== DLL4 – Delta-like protein 4, Homo sapiens ==

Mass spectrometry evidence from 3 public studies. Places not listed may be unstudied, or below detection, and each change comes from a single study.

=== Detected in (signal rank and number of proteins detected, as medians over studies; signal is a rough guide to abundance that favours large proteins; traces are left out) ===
• endothelial colony forming cells | rank 4700 of 8300 (1 study)

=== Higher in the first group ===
• day 3 of neuronal differentiation vs undifferentiated iPSCs — human KOLF2.1J iPSCs differentiated into neurons in culture — quantified only in day 3 (n=5)
• day 7 of neuronal differentiation vs undifferentiated iPSCs — human KOLF2.1J iPSCs differentiated into neurons in culture — quantified only in day 7 (n=5)
• day 10 of neuronal differentiation vs undifferentiated iPSCs — human KOLF2.1J iPSCs differentiated into neurons in culture — quantified only in day 10 (n=5)
• day 14 of neuronal differentiation vs undifferentiated iPSCs — human KOLF2.1J iPSCs differentiated into neurons in culture — quantified only in day 14 (n=5)
• day 21 of neuronal differentiation vs undifferentiated iPSCs — human KOLF2.1J iPSCs differentiated into neurons in culture — quantified only in day 21 (n=5)
• large cell neuroendocrine carcinoma vs adenocarcinoma — early-stage non-small cell lung cancer tumours — 1.5x (n=10)